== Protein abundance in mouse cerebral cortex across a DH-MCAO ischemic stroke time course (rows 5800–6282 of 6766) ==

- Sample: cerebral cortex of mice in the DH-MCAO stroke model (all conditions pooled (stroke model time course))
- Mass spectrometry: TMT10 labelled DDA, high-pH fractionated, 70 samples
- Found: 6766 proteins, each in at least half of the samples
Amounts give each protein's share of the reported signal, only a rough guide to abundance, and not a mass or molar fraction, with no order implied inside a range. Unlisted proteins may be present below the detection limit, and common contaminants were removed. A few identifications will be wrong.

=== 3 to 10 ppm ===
- AT-rich interactive domain-containing protein 4B (Arid4b)
- DEP domain-containing mTOR-interacting protein (Deptor)
- EGF-containing fibulin-like extracellular matrix protein 1 (Efemp1)
- Ig kappa chain V-III region PC 7210 (P01668)
- 5'-AMP-activated protein kinase subunit beta-2 (Prkab2)
- Sigma non-opioid intracellular receptor 1 (Sigmar1)
- Transcription factor 4 (Tcf4)
- Tuftelin-interacting protein 11 (Tfip11)
- Tetratricopeptide repeat protein 39C (Ttc39c)
- Protein YIF1B (Yif1b)

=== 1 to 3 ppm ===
- Protein AAR2 homolog (Aar2)
- L-aminoadipate-semialdehyde dehydrogenase-phosphopantetheinyl transferase (Aasdhppt)
- Phospholipid-transporting ATPase ABCA3 (Abca3)
- ATP-binding cassette sub-family C member 9 (Abcc9)
- Tyrosine-protein kinase ABL1 (Abl1)
- Actin-binding LIM protein 3 (Ablim3)
- Acyl-CoA-binding domain-containing protein 5 (Acbd5)
- 1-aminocyclopropane-1-carboxylate synthase-like protein 1 (Accs)
- Actin-related protein 8 (Actr8)
- Disintegrin and metalloproteinase domain-containing protein 15 (Adam15)
- tRNA-specific adenosine deaminase 2 (Adat2)
- Adenylate cyclase type 2 (Adcy2)
- Chitobiosyldiphosphodolichol beta-mannosyltransferase (Alg1)
- Alpha-ketoglutarate-dependent dioxygenase alkB homolog 3 (Alkbh3)
- S-adenosylmethionine decarboxylase proenzyme 1 (Amd1/Amd2)
- Angiomotin (Amot)
- Alpha-amylase 1 (Amy1/Amy2a5)
- Ankyrin repeat and IBR domain-containing protein 1 (Ankib1)
- Serine/threonine-protein phosphatase 6 regulatory ankyrin repeat subunit B (Ankrd44)
- Serine/threonine-protein phosphatase 6 regulatory ankyrin repeat subunit C (Ankrd52)
- Ankyrin repeat domain-containing protein 54 (Ankrd54)
- Anoctamin-10 (Ano10)
- Anoctamin-3 (Ano3)
- Anoctamin-6 (Ano6)
- Anoctamin-8 (Ano8)
- Aldehyde oxidase 3 (Aox3)
- Arf-GAP with Rho-GAP domain, ANK repeat and PH domain-containing protein 2 (Arap2)
- Rho GTPase-activating protein 27 (Arhgap27)
- Rho guanine nucleotide exchange factor 10 (Arhgef10)
- Rho guanine nucleotide exchange factor 10-like protein (Arhgef10l)
- Armadillo repeat-containing X-linked protein 2 (Armcx2)
- Aspartate beta-hydroxylase domain-containing protein 1 (Asphd1)
- Autophagy-related protein 101 (Atg101)
- Autophagy-related protein 2 homolog A (Atg2a)
- Autophagy-related protein 9A (Atg9a)
- Probable phospholipid-transporting ATPase IIB (Atp9b)
- Attractin-like protein 1 (Atrnl1)
- Lipid droplet-regulating VLDL assembly factor AUP1 (Aup1)
- Small ribosomal subunit protein mS38 (Aurkaip1)
- 5-azacytidine-induced protein 2 (Azi2)
- Beta-1,3-galactosyltransferase 6 (B3galt6)
- Beta-1,4 N-acetylgalactosaminyltransferase 1 (B4galnt1)
- BBSome complex member BBS2 (Bbs2)
- BBSome complex member BBS7 (Bbs7)
- Protein bicaudal D homolog 1 (Bicd1)
- Basic helix-loop-helix ARNT-like protein 1 (Bmal1)
- BCL2/adenovirus E1B 19 kDa protein-interacting protein 3-like (Bnip3l)
- BLOC-1-related complex subunit 8 (Borcs8)
- Bystin (Bysl)
- Nuclear nucleic acid-binding protein C1D (C1d)
- Complement C2 (C2)
- Voltage-dependent calcium channel gamma-3 subunit (Cacng3)
- CDK2-associated and cullin domain-containing protein 1 (Cacul1)
- Guided entry of tail-anchored proteins factor CAMLG (Camlg)
- Caskin-2 (Caskin2)
- Caspase-1 (Casp1)
- Caspase-7 (Casp7)
- Caspase-8 (Casp8)
- Caveolin-1 (Cav1)
- Cyclin-T1 (Ccnt1)
- Cyclin-T2 (Ccnt2)
- CD48 antigen (Cd48)
- Complement component C1q receptor (Cd93)
- Ubiquitin-conjugating enzyme E2 R1 (Cdc34)
- Cyclin-dependent kinase 4 (Cdk4)
- Cyclin-dependent kinase 5 activator 2 (Cdk5r2)
- Cyclin-dependent kinase 7 (Cdk7)
- Cadherin EGF LAG seven-pass G-type receptor 3 (Celsr3)
- Choline/ethanolaminephosphotransferase 1 (Cept1/Chpt1)
- Cell growth regulator with EF hand domain protein 1 (Cgref1)
- Choline dehydrogenase, mitochondrial (Chdh)
- Cholesin (Chlsn)
- Muscarinic acetylcholine receptor M1 (Chrm1)
- Chloride channel CLIC-like protein 1 (Clcc1)
- Lipid scramblase CLPTM1L (Clptm1l)
- Metal transporter CNNM2 (Cnnm2)
- CCR4-NOT transcription complex subunit 6-like (Cnot6l)
- Contactin-6 (Cntn6)
- Conserved oligomeric Golgi complex subunit 3 (Cog3)
- Conserved oligomeric Golgi complex subunit 6 (Cog6)
- Collagen alpha-1(XII) chain (Col12a1)
- Collagen alpha-1(XIV) chain (Col14a1)
- Collagen alpha-1(XVIII) chain (Col18a1)
- Carboxypeptidase B2 (Cpb2)
- Carboxypeptidase N catalytic chain (Cpn1)
- Copine-8 (Cpne8)
- CUB and sushi domain-containing protein 1 (Csmd1)
- Collagen triple helix repeat-containing protein 1 (Cthrc1)
- Cytochrome P450 2D11 (Cyp2d11)
- Death-associated protein 1 (Dap)
- DDB1- and CUL4-associated factor 12-like protein 1 (Dcaf12l1)
- Netrin receptor DCC (Dcc)
- DCN1-like protein 3 (Dcun1d3)
- Neuronal migration protein doublecortin (Dcx)
- Dendrin (Ddn)
- Peroxisomal 2,4-dienoyl-CoA reductase [(3E)-enoyl-CoA-producing] (Decr2)
- Decreased expression in renal and prostate cancer protein (Derpc)
- ATP-dependent RNA helicase DHX8 (Dhx8)
- Protein dispatched homolog 2 (Disp2)
- DNA methyltransferase 1-associated protein 1 (Dmap1)
- Dynein axonemal assembly factor 10 (Dnaaf10)
- DnaJ homolog subfamily C member 17 (Dnajc17)
- Deoxyribonuclease-2-alpha (Dnase2)
- Dedicator of cytokinesis protein 5 (Dock5)
- Desmoplakin (Dsp)
- tRNA-dihydrouridine(20) synthase [NAD(P)+]-like (Dus2)
- Dual specificity protein phosphatase 14 (Dusp14)
- Dymeclin (Dym)
- Cytoplasmic dynein 2 heavy chain 1 (Dync2h1)
- Early estrogen-induced gene 1 protein (Eeig1)
- Early growth response protein 3 (Egr3)
- EP300-interacting inhibitor of differentiation 2 (Eid2)
- eIF-2-alpha kinase GCN2 (Eif2ak4)
- Neutrophil elastase (Elane)
- ER membrane protein complex subunit 4 (Emc4)
- Ectonucleotide pyrophosphatase/phosphodiesterase family member 1 (Enpp1)
- Histone acetyltransferase p300 (Ep300)
- General transcription and DNA repair factor IIH helicase subunit XPD (Ercc2)
- DNA repair endonuclease XPF (Ercc4)
- Erlin-1 (Erlin1)
- Exostosin-like 3 (Extl3)
- Coagulation factor XIII B chain (F13b)
- Protein FAM234A (Fam234a)
- Leucine repeat adapter protein 25 (Fam89b)
- Protocadherin Fat 3 (Fat3)
- Filamin-binding LIM protein 1 (Fblim1)
- F-box/LRR-repeat protein 20 (Fbxl20)
- F-box only protein 11 (Fbxo11)
- F-box only protein 33 (Fbxo33)
- F-box only protein 4 (Fbxo4)
- F-box/WD repeat-containing protein 11 (Fbxw11)
- Polyphosphoinositide phosphatase (Fig4)
- FK506-binding protein-like (Fkbpl)
- Flagellum-associated coiled-coil domain-containing protein 1 (Flacc1)
- Protein FMC1 homolog (Fmc1)
- Fibromodulin (Fmod)
- Formin-binding protein 4 (Fnbp4)
- Focadhesin (Focad)
- Folate receptor alpha (Folr1)
- Forkhead box protein J3 (Foxj3)
- Fibrous sheath-interacting protein 2 (Fsip2)
- Follistatin-related protein 4 (Fstl4)
- 4-galactosyl-N-acetylglucosaminide 3-alpha-L-fucosyltransferase 9 (Fut9)
- GA-binding protein subunit beta-1 (Gabpb1)
- Gamma-aminobutyric acid receptor subunit delta (Gabrd)
- Growth arrest-specific protein 2 (Gas2)
- Transcriptional repressor p66 alpha (Gatad2a)
- Gem-associated protein 8 (Gemin8)
- ADP-ribosylation factor-binding protein GGA2 (Gga2)
- Cytokine-like nuclear factor N-PAC (Glyr1)
- Glucocorticoid modulatory element-binding protein 1 (Gmeb1)
- Guanine nucleotide-binding protein subunit alpha-12 (Gna12)
- Golgin subfamily A member 5 (Golga5)
- Golgi phosphoprotein 3-like (Golph3l)
- Golgi SNAP receptor complex member 1 (Gosr1)
- Golgi SNAP receptor complex member 2 (Gosr2)
- GPN-loop GTPase 1 (Gpn1)
- Prosaposin receptor GPR37 (Gpr37)
- G-protein-signaling modulator 3 (Gpsm3)
- Protein Aster-A (Gramd1a)
- Genetic suppressor element 1 (Gse1)
- General transcription factor IIE subunit 1 (Gtf2e1)
- General transcription factor IIE subunit 2 (Gtf2e2)
- General transcription factor 3C polypeptide 1 (Gtf3c1)
- General transcription factor 3C polypeptide 5 (Gtf3c5)
- GTP-binding protein 4 (Gtpbp4)
- Very-long-chain (3R)-3-hydroxyacyl-CoA dehydratase 2 (Hacd2)
- Huntingtin-associated protein 1 (Hap1)
- Hemoglobin subunit epsilon-Y2 (Hbb-y)
- Transcription factor HIVEP2 (Hivep2)
- Heme oxygenase 1 (Hmox1)
- Hematopoietic prostaglandin D synthase (Hpgds)
- Heparan sulfate 2-O-sulfotransferase 1 (Hs2st1)
- 11-beta-hydroxysteroid dehydrogenase 1 (Hsd11b1)
- Islet cell autoantigen 1-like protein (Ica1l)
- Intraflagellar transport protein 20 homolog (Ift20)
- Intraflagellar transport protein 25 homolog (Ift25)
- Intraflagellar transport protein 27 homolog (Ift27)
- Insulin-like growth factor 1 (Igf1)
- Insulin-like growth factor 1 receptor (Igf1r)
- Immunoglobulin kappa chain variable 6-17 (Igkv6-17)
- Interleukin-6 receptor subunit beta (Il6st)
- Integrator complex subunit 4 (Ints4)
- Insulin receptor substrate 1 (Irs1)
- Protein jagunal homolog 1 (Jagn1)
- Junctional cadherin 5-associated protein (Jcad)
- Junctophilin-4 (Jph4)
- Kelch repeat and BTB domain-containing protein 3 (Kbtbd3)
- Kelch repeat and BTB domain-containing protein 4 (Kbtbd4)
- Voltage-gated potassium channel subunit beta-3 (Kcnab3)
- Potassium voltage-gated channel subfamily B member 2 (Kcnb2)
- Voltage-gated potassium channel KCNC3 (Kcnc3)
- A-type voltage-gated potassium channel KCND3 (Kcnd3)
- Calsenilin (Kcnip3)
- Lysine-specific demethylase 3B (Kdm3b)
- Mast/stem cell growth factor receptor Kit (Kit)
- Kelch domain-containing protein 9 (Klhdc9)
- Kallikrein 1-related peptidase b26 (Klk1b26/Egfbp2)
- Kinase non-catalytic C-lobe domain-containing protein 1 (Kndc1)
- Protein KTI12 homolog (Kti12)
- Laminin subunit beta-1 (Lamb1)
- Ribosomal biogenesis protein LAS1L (Las1l)
- Lymphocyte cytosolic protein 2 (Lcp2)
- Inner nuclear membrane protein Man1 (Lemd3)
- Leucine-rich repeat LGI family member 4 (Lgi4)
- LIM domain-containing protein 1 (Limd1)
- LIM and senescent cell antigen-like-containing domain protein 2 (Lims2)
- Leucine-rich repeat and immunoglobulin-like domain-containing nogo receptor-interacting protein 2 (Lingo2)
- Lysophosphatidylcholine acyltransferase 1 (Lpcat1)
- Leucine-rich repeat and fibronectin type-III domain-containing protein 5 (Lrfn5)
- Leucine-rich repeat-containing protein 14 (Lrrc14)
- Leucine-rich repeat-containing protein 49 (Lrrc49)
- Volume-regulated anion channel subunit LRRC8B (Lrrc8b)
- Leucine-rich repeat transmembrane neuronal protein 1 (Lrrtm1)
- Leucine-rich repeat and transmembrane domain-containing protein 2 (Lrtm2)
- Leucine-zipper-like transcriptional regulator 1 (Lztr1)
- Repressor of RNA polymerase III transcription MAF1 homolog (Maf1)
- Dolichyl-diphosphooligosaccharide--protein glycosyltransferase subunit MAGT1 (Magt1)
- Glycoprotein endo-alpha-1,2-mannosidase-like protein (Maneal)
- Mitogen-activated protein kinase kinase kinase 10 (Map3k10)
- E3 ubiquitin-protein ligase MARCHF5 (Marchf5)
- Mannan-binding lectin serine protease 1 (Masp1)
- Mitochondrial antiviral-signaling protein (Mavs)
- Myc-associated zinc finger protein (Maz)
- Mannose-binding protein A (Mbl1)
- DNA replication licensing factor MCM2 (Mcm2)
- Malignant T-cell-amplified sequence 2 (Mcts2)
- Mitochondrial calcium uniporter regulator 1 (Mcur1)
- Mediator of RNA polymerase II transcription subunit 18 (Med18)
- Mediator of RNA polymerase II transcription subunit 20 (Med20)
- Mediator of RNA polymerase II transcription subunit 21 (Med21)
- Mediator of RNA polymerase II transcription subunit 23 (Med23)
- Mediator of RNA polymerase II transcription subunit 24 (Med24)
- Mediator of RNA polymerase II transcription subunit 25 (Med25)
- Mediator of RNA polymerase II transcription subunit 4 (Med4)
- Mediator of RNA polymerase II transcription subunit 6 (Med6)
- Myocyte-specific enhancer factor 2A (Mef2a)
- Mesoderm-specific transcript protein (Mest)
- Mitofusin-1 (Mfn1)
- Major facilitator superfamily domain-containing protein 4A (Mfsd4a)
- Melanoma inhibitory activity protein 2 (Mia2)
- E3 ubiquitin-protein ligase MIB2 (Mib2)
- MIF4G domain-containing protein (Mif4gd)
- MIT domain-containing protein 1 (Mitd1)
- ER membrane protein complex subunit 5 (Mmgt1)
- Vacuolar fusion protein MON1 homolog B (Mon1b)
- Mannose-P-dolichol utilization defect 1 protein (Mpdu1)
- rRNA methyltransferase 1, mitochondrial (Mrm1)
- rRNA methyltransferase 3, mitochondrial (Mrm3)
- Large ribosomal subunit protein mL42 (Mrpl42)
- Large ribosomal subunit protein mL66 (Mrps18a)
- RNA-binding protein Musashi homolog 1 (Msi1)
- Bifunctional methylenetetrahydrofolate dehydrogenase/cyclohydrolase 2, mitochondrial (Mthfd2l)
- Multivesicular body subunit 12A (Mvb12a)
- Myeloid differentiation primary response protein MyD88 (Myd88)
- Myosin regulatory light polypeptide 9 (Myl9)
- Unconventional myosin-If (Myo1f)
- Unconventional myosin-IXb (Myo9b)
- Myocilin (Myoc)
- N-alpha-acetyltransferase 16, NatA auxiliary subunit (Naa16)
- N-alpha-acetyltransferase 38, NatC auxiliary subunit (Naa38)
- SOSS complex subunit B1 (Nabp2)
- Nucleus accumbens-associated protein 1 (Nacc1/Nacc2)
- N-acyl-phosphatidylethanolamine-hydrolyzing phospholipase D (Napepld)
- Nuclear receptor coactivator 2 (Ncoa2)
- Negative elongation factor B (Nelfb)
- NF-kappa-B inhibitor beta (Nfkbib)
- Nuclear transcription factor Y subunit alpha (Nfya)
- Nuclear transcription factor Y subunit beta (Nfyb)
- Neuroglobin (Ngb)
- H/ACA ribonucleoprotein complex subunit 2 (Nhp2)
- Polynucleotide 5'-hydroxyl-kinase NOL9 (Nol9)
- Nucleoplasmin-3 (Npm3)
- GATOR1 complex protein NPRL3 (Nprl3)
- Nuclear respiratory factor 1 (Nrf1)
- Neuropilin-1 (Nrp1)
- Protein FAN (Nsmaf)
- NAD(P)H pyrophosphatase NUDT13, mitochondrial (Nudt13)
- Mitochondrial coenzyme A diphosphatase NUDT8 (Nudt8)
- Nuclear pore membrane glycoprotein 210 (Nup210)
- Nucleoporin NUP35 (Nup35)
- Neuronal tyrosine-phosphorylated phosphoinositide-3-kinase adapter 1 (Nyap1)
- 2-oxoglutarate and iron-dependent oxygenase domain-containing protein 2 (Ogfod2)
- Overexpressed in colon carcinoma 1 protein homolog (P0C913)
- P2X purinoceptor 4 (P2rx4)
- P2X purinoceptor 7 (P2rx7)
- Phosphoprotein associated with glycosphingolipid-enriched microdomains 1 (Pag1)
- Palladin (Palld)
- Inactive serine protease PAMR1 (Pamr1)
- Membrane progesterone receptor epsilon (Paqr9)
- Presenilin-associated rhomboid-like protein, mitochondrial (Parl)
- Gamma-parvin (Parvg)
- Protein PAT1 homolog 1 (Patl1)
- PAX3- and PAX7-binding protein 1 (Paxbp1)
- Protein PAXX (Paxx)
- Pre-B-cell leukemia transcription factor-interacting protein 1 (Pbxip1)
- Neuroendocrine convertase 1 (Pcsk1)
- Sister chromatid cohesion protein PDS5 homolog A (Pds5a)
- Inactive tyrosine-protein kinase PEAK1 (Peak1)
- Period circadian protein homolog 1 (Per1)
- Peroxisomal ATPase PEX1 (Pex1)
- Peptidoglycan recognition protein 1 (Pglyrp1)
- PHD finger protein 21A (Phf21a)
- Pleckstrin homology-like domain family B member 1 (Phldb1)
- Pleckstrin homology-like domain family B member 2 (Phldb2)
- PH domain leucine-rich repeat-containing protein phosphatase 2 (Phlpp2)
- PHD and RING finger domain-containing protein 1 (Phrf1)
- PTB-containing, cubilin and LRP1-interacting protein (Pid1)
- GPI-anchor transamidase component PIGU (Pigu)
- Phosphatidylinositol 4,5-bisphosphate 3-kinase catalytic subunit delta isoform (Pik3cd)
- Pyruvate kinase PKLR (Pklr)
- Homeobox protein PKNOX2 (Pknox2)
- Phospholipase D2 (Pld2)
- Pleckstrin homology domain-containing family B member 1 (Plekhb1)
- Pleckstrin homology domain-containing family G member 5 (Plekhg5)
- Pleckstrin homology domain-containing family O member 1 (Plekho1)
- Plasmolipin (Pllp)
- Phospholipid scramblase 3 (Plscr3)
- DNA-directed RNA polymerases I and III subunit RPAC1 (Polr1c)
- DNA-directed RNA polymerases I and III subunit RPAC2 (Polr1d)
- DNA-directed RNA polymerase II subunit GRINL1A (Polr2m)
- DNA-directed RNA polymerase III subunit RPC6 (Polr3f)
- Nuclear envelope pore membrane protein POM 121 (Pom121)
- Serum paraoxonase/arylesterase 1 (Pon1)
- Serum paraoxonase/lactonase 3 (Pon3)
- Peptidyl-prolyl cis-trans isomerase C (Ppic)
- RING-type E3 ubiquitin-protein ligase PPIL2 (Ppil2)
- Peptidyl-prolyl cis-trans isomerase-like 3 (Ppil3)
- Protein phosphatase 1L (Ppm1l)
- Serine/threonine-protein phosphatase 2A 65 kDa regulatory subunit A beta isoform (Ppp2r1b)
- cGMP-dependent protein kinase 2 (Prkg2)
- Prominin-1 (Prom1)
- Proline-rich protein 12 (Prr12)
- Myeloblastin (Prtn3)
- Proteasome assembly chaperone 3 (Psmg3)
- Tyrosine-protein phosphatase non-receptor type 12 (Ptpn12)
- Tyrosine-protein phosphatase non-receptor type 2 (Ptpn2)
- Receptor-type tyrosine-protein phosphatase mu (Ptprm)
- Receptor-type tyrosine-protein phosphatase T (Ptprt)
- Pituitary tumor-transforming gene 1 protein-interacting protein (Pttg1ip)
- Uncharacterized protein C11orf87 homolog (Q32M26)
- Synaptic plasticity regulator PANTS (Q3U595)
- Uncharacterized protein C1orf21 homolog (Q8K207)
- UPF0415 protein C7orf25 homolog (Q91WD4)
- UPF0729 protein C18orf32 homolog (Q91WE4)
- Uncharacterized protein C2orf72 homolog (Q9CYS6)
- Ras-related protein Rab-30 (Rab30)
- Ras-related protein Rab-32 (Rab32)
- Ras-related protein Rab-34 (Rab34)
- Rab-like protein 3 (Rabl3)
- RAF proto-oncogene serine/threonine-protein kinase (Raf1)
- Ankycorbin (Rai14)
- Ras-interacting protein 1 (Rasip1)
- Ribokinase (Rbks)
- Retinoblastoma-like protein 2 (Rbl2)
- Putative RNA-binding protein 15B (Rbm15b)
- Reticulophagy regulator 3 (Retreg3)
- Raftlin (Rftn1)
- Rho-related GTP-binding protein RhoF (Rhof)
- E3 ubiquitin-protein ligase RING1 (Ring1)
- RAD50-interacting protein 1 (Rint1)
- Ribosomal oxygenase 2 (Riox2)
- E3 ubiquitin-protein ligase RNF170 (Rnf170)
- E3 ubiquitin-protein ligase RNF34 (Rnf34)
- RNA polymerase II-associated protein 1 (Rpap1)
- RUN domain-containing protein 3B (Rundc3b)
- Serum amyloid A-2 protein (Saa2)
- Sterile alpha motif domain-containing protein 14 (Samd14)
- Secretory carrier-associated membrane protein 2 (Scamp2)
- Schwannomin-interacting protein 1 (Schip1)
- Protein SCO2 homolog, mitochondrial (Sco2)
- Protein transport protein Sec61 subunit alpha isoform 2 (Sec61a2)
- Protein SERAC1 (Serac1)
- Leukocyte elastase inhibitor B (Serpinb1b)
- SAGA-associated factor 29 (Sgf29)
- Signal-induced proliferation-associated 1-like protein 3 (Sipa1l3)
- NAD-dependent protein deacetylase sirtuin-1 (Sirt1)
- Monocarboxylate transporter 2 (Slc16a7)
- Excitatory amino acid transporter 3 (Slc1a1)
- Solute carrier family 25 member 16 (Slc25a16)
- Sodium/myo-inositol cotransporter (Slc5a3)
- Probable RNA polymerase II nuclear localization protein SLC7A6OS (Slc7a6os)
- Sodium/calcium exchanger 3 (Slc8a3)
- Solute carrier organic anion transporter family member 2B1 (Slco2b1)
- Slit homolog 1 protein (Slit1)
- SLIT and NTRK-like protein 5 (Slitrk5)
- Mothers against decapentaplegic homolog 1 (Smad1/Smad5)
- Structural maintenance of chromosomes protein 1B (Smc1b)
- Essential MCU regulator, mitochondrial (Smdt1)
- Nonsense-mediated mRNA decay factor SMG8 (Smg8)
- Survival motor neuron protein (Smn1)
- Single-strand selective monofunctional uracil DNA glycosylase (Smug1)
- Sorting nexin-10 (Snx10)
- Transcription factor SOX-5 (Sox5/Sox6)
- Transcription factor Sp4 (Sp4)
- Protein sprouty homolog 2 (Spry2)
- Signal recognition particle receptor subunit alpha (Srpra)
- Protein phosphatase Slingshot homolog 3 (Ssh3)
- Metalloreductase STEAP3 (Steap3)
- Serine/threonine-protein kinase 11-interacting protein (Stk11ip)
- Serine/threonine-protein kinase 3 (Stk3)
- Formylglycine-generating enzyme (Sumf1)
- DNA repair protein SWI5 homolog (Swi5)
- Transcription initiation factor TFIID subunit 10 (Taf10)
- Transcription initiation factor TFIID subunit 9 (Taf9/Taf9b)
- Threonine aspartase 1 (Tasp1)
- Teneurin-1 (Tenm1)
- THO complex subunit 7 homolog (Thoc7)
- Mitochondrial import inner membrane translocase subunit Tim17-B (Timm17b)
- Talin rod domain-containing protein 1 (Tlnrd1)
- Transmembrane and coiled-coil domains protein 1 (Tmcc1)
- Membralin (Tmem259)
- Transmembrane protein 62 (Tmem62)
- DGAT1/2-independent enzyme synthesizing storage lipids (Tmem68)
- Transmembrane protein 94 (Tmem94)
- Tumor necrosis factor alpha-induced protein 8-like protein 2 (Tnfaip8l2)
- Target of EGR1 protein 1 (Toe1)
- Torsin-1A-interacting protein 2, isoform IFRG15 (Tor1aip2)
- Torsin-1B (Tor1b)
- Apoptosis-stimulating of p53 protein 2 (Tp53bp2)
- Thiamine pyrophosphokinase 1 (Tpk1)
- TNF receptor-associated factor 2 (Traf2)
- TRAF3-interacting protein 1 (Traf3ip1)
- Thyrotropin-releasing hormone-degrading ectoenzyme (Trhde)
- Cdc42-interacting protein 4 (Trip10)
- tRNA methyltransferase 10 homolog C (Trmt10c)
- Tetraspanin-13 (Tspan13)
- Tetraspanin-14 (Tspan14)
- Tetraspanin-9 (Tspan9)
- Tetratricopeptide repeat protein 23-like (Ttc23l)
- Tetratricopeptide repeat protein 27 (Ttc27)
- Tetratricopeptide repeat protein 41 (Ttc41)
- tRNA wybutosine-synthesizing protein 3 homolog (Tyw3)
- Splicing factor U2AF 26 kDa subunit (U2af1l4)
- Ubiquitin-associated domain-containing protein 2 (Ubac2)
- Ubiquitin-conjugating enzyme E2 J1 (Ube2j1)
- Ubiquitin-like protein 3 (Ubl3)
- Uridine-cytidine kinase 2 (Uck2)
- Up-regulator of cell proliferation (Urgcp)
- Ubiquitin carboxyl-terminal hydrolase 22 (Usp22/Usp27x)
- Ubiquitin carboxyl-terminal hydrolase 34 (Usp34)
- Ubiquitin carboxyl-terminal hydrolase 48 (Usp48)
- Tubulinyl-Tyr carboxypeptidase 1 (Vash1)
- VIP peptides (Vip)
- Vacuolar ATPase assembly protein VMA22 (Vma22)
- V-type immunoglobulin domain-containing suppressor of T-cell activation (Vsir)
- von Willebrand factor (Vwf)
- Actin nucleation-promoting factor WAS (Was)
- WD repeat-containing protein 74 (Wdr74)
- Protein WWC2 (Wwc2)
- NEDD4-like E3 ubiquitin-protein ligase WWP2 (Wwp2)
- Exportin-4 (Xpo4)
- Solute carrier family 53 member 1 (Xpr1)
- DNA repair protein XRCC4 (Xrcc4)
- Zinc finger CCCH domain-containing protein 13 (Zc3h13)
- Zinc finger E-box-binding homeobox 1 (Zeb1)
- AN1-type zinc finger protein 3 (Zfand3)
- Zinc finger protein ZFP2 (Zfp2/Znf182)
- Zinc finger FYVE domain-containing protein 16 (Zfyve16)
- Zinc finger FYVE domain-containing protein 21 (Zfyve21)
- Protrudin (Zfyve27)
- Zinc finger CCCH-type with G patch domain-containing protein (Zgpat)
- Zinc finger matrin-type protein 4 (Zmat4)
- Zinc finger MIZ domain-containing protein 1 (Zmiz1)
- Zinc finger MYM-type protein 2 (Zmym2)
- Zinc finger protein 12 (Znf12)
- Zinc finger protein 148 (Znf148)
- Zinc finger protein 532 (Znf532)
- Zinc finger protein 593 (Znf593)
- Zinc finger protein 652 (Znf652)
- Zinc finger HIT domain-containing protein 3 (Znhit3)
- E3 ubiquitin-protein ligase ZNRF2 (Znrf2)
- Zinc finger SWIM domain-containing protein 8 (Zswim8)